## GDP dissociation inhibitor, putative (PF3D7_1038100), Plasmodium falciparum

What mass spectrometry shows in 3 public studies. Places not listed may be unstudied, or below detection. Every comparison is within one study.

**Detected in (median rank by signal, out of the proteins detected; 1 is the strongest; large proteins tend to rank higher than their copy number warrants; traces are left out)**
stage V gametocytes | #1000 of 2300 (1 study)
cultured cells | #1600 of 4100 (1 study)
asexual blood stage (Plasmodium falciparum with Homo sapiens) | #3200 of 5900 (1 study)